PE P-35:4

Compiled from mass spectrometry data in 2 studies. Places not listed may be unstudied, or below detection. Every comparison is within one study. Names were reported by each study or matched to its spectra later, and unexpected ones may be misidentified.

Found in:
• blood plasma (Homo sapiens): 2 studies
• umbilical cord blood plasma (Homo sapiens): 1 study
• cord blood plasma (Homo sapiens): 1 study

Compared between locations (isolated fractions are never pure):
• cord blood vs first trimester maternal plasma, in Homo sapiens: 3.7-fold lower (n=44)